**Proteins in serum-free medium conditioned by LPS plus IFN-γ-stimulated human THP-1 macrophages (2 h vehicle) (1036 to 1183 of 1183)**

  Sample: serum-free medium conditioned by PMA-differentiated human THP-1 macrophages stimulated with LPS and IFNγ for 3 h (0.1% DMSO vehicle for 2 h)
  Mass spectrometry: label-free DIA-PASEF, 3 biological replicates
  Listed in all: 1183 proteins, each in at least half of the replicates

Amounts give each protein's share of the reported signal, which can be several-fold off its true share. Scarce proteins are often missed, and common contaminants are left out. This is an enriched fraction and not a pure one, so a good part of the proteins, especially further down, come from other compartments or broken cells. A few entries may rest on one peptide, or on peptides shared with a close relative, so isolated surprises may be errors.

Rank,Gene,Share (ppm),Detected in,Known location
1036,UPF3B,44,3/3,nucleus and cytoplasm
1037,RING1,43,2/3,nucleus
1038,NSF,43,3/3,cytoplasm
1039,DLGAP4,43,3/3,membrane
1040,PXK,43,2/3,cytoplasm and cell membrane
1041,GATD3,42,2/3,
1042,ZNF598,42,3/3,cytoplasm and cytosol
1043,HDAC2,42,2/3,nucleus and cytoplasm
1044,MTA2,42,2/3,nucleus
1045,SLC4A1AP,41,3/3,nucleus and cytoplasm
1046,SLAIN2,41,2/3,cytoplasm and cytoskeleton
1047,PPP1R9B,41,2/3,cytoplasm and cytoskeleton
1048,SRPK1,41,2/3,cytoplasm and nucleus
1049,NCF4,40,2/3,cytoplasm and cytosol
1050,CDK12,40,2/3,nucleus
1051,FAU,40,2/3,cytoplasm and nucleus
1052,UBFD1,40,3/3,
1053,CTSZ,40,3/3,lysosome
1054,LARP4B,40,3/3,cytoplasm and cytosol
1055,DYNC1H1,40,3/3,cytoplasm and cytoskeleton
1056,MKI67,39,2/3,chromosome and nucleus
1057,XPNPEP1,39,3/3,cytoplasm and cytosol
1058,WDR70,39,2/3,
1059,GLIPR2,39,3/3,Golgi
1060,POLR3D,39,3/3,nucleus
1061,RNASE6,39,2/3,secreted and lysosome
1062,RBM33,39,2/3,nucleus and cytoplasm
1063,EPS15L1,39,2/3,cell membrane and nucleus
1064,DYNLRB1,39,3/3,cytoplasm and cytoskeleton
1065,TOR1AIP2,39,2/3,endoplasmic reticulum and nucleus
1066,INTS12,39,2/3,nucleus
1067,LSM12,39,2/3,cytoplasm
1068,KRR1,38,2/3,nucleus and nucleolus
1069,MGA,37,2/3,nucleus
1070,IFI16,37,2/3,nucleus and cytoplasm
1071,RNF114,37,3/3,cytoplasm and nucleus
1072,ATF1,37,3/3,nucleus
1073,SPEN,37,3/3,nucleus
1074,ZNF330,37,2/3,nucleus and nucleolus
1075,PHAX,37,2/3,nucleus and nucleoplasm
1076,CTNNA1,37,3/3,cytoplasm and cytoskeleton
1077,SMARCC1,37,2/3,nucleus and cytoplasm
1078,SNUPN,36,2/3,nucleus and cytoplasm
1079,ZMYND8,36,2/3,nucleus and chromosome
1080,TATDN1,36,2/3,nucleus
1081,PYCARD,36,2/3,cytoplasm and inflammasome
1082,H2AX,36,2/3,nucleus and chromosome
1083,RBM27,36,2/3,cytoplasm and nucleus
1084,PRKRIP1,35,2/3,nucleus and nucleolus
1085,NELFA,35,3/3,nucleus
1086,LSM6,35,3/3,cytoplasm and nucleus
1087,MCM2,34,2/3,nucleus and chromosome
1088,NAF1,34,2/3,cytoplasm and nucleus
1089,SLU7,34,2/3,nucleus and cytoplasm
1090,KIAA1143,34,2/3,
1091,KIFC1,33,3/3,nucleus and cytoplasm
1092,CHD2,33,2/3,nucleus
1093,CD33,33,2/3,cell membrane and peroxisome
1094,UBR7,33,2/3,
1095,PFDN4,33,2/3,nucleus and cytoplasm
1096,RTN4,32,2/3,endoplasmic reticulum and cell membrane
1097,PPFIA1,32,2/3,cytoplasm and cell cortex
1098,BCL7A,32,2/3,
1099,MOB3A,32,3/3,
1100,SF3B3,32,2/3,nucleus
1101,DNAJC1,32,2/3,endoplasmic reticulum and nucleus
1102,SPTAN1,32,2/3,cytoplasm and cytoskeleton
1103,PHIP,32,2/3,nucleus
1104,UPF2,31,3/3,cytoplasm and perinuclear region
1105,VIPAS39,31,3/3,cytoplasm and cytoplasmic vesicle
1106,ACBD3,31,2/3,Golgi and mitochondrion
1107,POLDIP3,31,3/3,nucleus and cytoplasm
1108,RBM10,31,2/3,nucleus
1109,AKAP1,31,2/3,mitochondrion
1110,UTP23,31,2/3,nucleus and nucleolus
1111,RPL39,30,2/3,cytoplasm
1112,NKTR,30,2/3,cell membrane
1113,NUBP1,30,3/3,cytoplasm and nucleus
1114,UBL7,30,2/3,
1115,JMJD6,30,3/3,nucleus and nucleoplasm
1116,ZFR,30,2/3,nucleus and cytoplasm
1117,ZDHHC5,30,2/3,cell membrane and synapse
1118,SIRPA,30,2/3,membrane
1119,SMARCA2,29,3/3,nucleus
1120,NR3C1,29,2/3,cytoplasm and nucleus
1121,DLGAP5,29,2/3,nucleus and cytoplasm
1122,RLF,29,2/3,nucleus
1123,AFDN,28,2/3,cell junction and adherens junction
1124,CGGBP1,28,3/3,nucleus
1125,ADNP,28,2/3,nucleus and chromosome
1126,DDA1,28,3/3,
1127,PMM2,27,2/3,cytoplasm
1128,PLCB2,27,2/3,
1129,CPPED1,27,2/3,cytoplasm
1130,GIT2,27,3/3,
1131,STXBP2,27,2/3,
1132,UTP14A,26,3/3,nucleus and nucleolus
1133,RAC1,26,2/3,cell membrane and melanosome
1134,ARHGAP30,26,2/3,cytoplasmic vesicle
1135,FKBP7,26,2/3,endoplasmic reticulum
1136,DDX24,26,2/3,cytoplasm and nucleus
1137,FAHD1,25,2/3,mitochondrion and cytoplasm
1138,UBAP1,25,2/3,cytoplasm and cytosol
1139,SCAF1,25,2/3,nucleus
1140,VAC14,25,2/3,endosome membrane and microsome membrane
1141,CLSPN,25,2/3,nucleus
1142,CWC27,25,2/3,nucleus
1143,PHF3,24,2/3,
1144,PLIN3,24,2/3,lipid droplet and endosome membrane
1145,USP8,23,2/3,cytoplasm and nucleus
1146,MPP1,23,2/3,cell membrane and cell projection
1147,NVL,23,2/3,nucleus and nucleoplasm
1148,UBAP2,23,2/3,nucleus and chromosome
1149,GLYR1,23,2/3,nucleus and chromosome
1150,NUMA1,22,2/3,nucleus and nucleoplasm
1151,NCOA7,22,3/3,nucleus
1152,FNTA,22,2/3,
1153,OS9,22,2/3,endoplasmic reticulum
1154,HSD17B10,21,2/3,mitochondrion
1155,PPP6R3,21,2/3,cytoplasm and nucleus
1156,SSNA1,21,2/3,nucleus and cytoplasm
1157,KIF2C,21,2/3,cytoplasm and cytoskeleton
1158,MORC2,20,3/3,nucleus and cytoplasm
1159,SRP72,20,2/3,cytoplasm and endoplasmic reticulum
1160,MILR1,20,2/3,cell membrane
1161,RAE1,20,2/3,cytoplasm and nucleus
1162,POLR2D,19,2/3,nucleus
1163,CCDC174,19,2/3,nucleus
1164,PHRF1,19,2/3,
1165,IPO5,19,2/3,cytoplasm and nucleus
1166,LEO1,19,2/3,nucleus
1167,TSPYL5,18,2/3,
1168,CARD9,18,2/3,cytoplasm
1169,COL3A1,17,2/3,secreted and extracellular space
1170,VCAM1,17,2/3,cell membrane and secreted
1171,UFM1,17,2/3,nucleus and cytoplasm
1172,RILPL2,16,2/3,cytoplasm and cytosol
1173,FLYWCH2,16,2/3,
1174,PRPF38B,16,2/3,nucleus
1175,MNDA,15,2/3,nucleus and cytoplasm
1176,ERCC5,15,2/3,nucleus and chromosome
1177,DNAJC17,12,2/3,cytoplasm and nucleus
1178,SETD3,12,2/3,cytoplasm and nucleus
1179,GRK4,12,2/3,cytoplasm and cell cortex
1180,ASDURF,11,2/3,cytoplasm
1181,ZMAT2,10,2/3,nucleus
1182,NT5DC1,9.7,2/3,
1183,DDX55,8,2/3,nucleus and nucleoplasm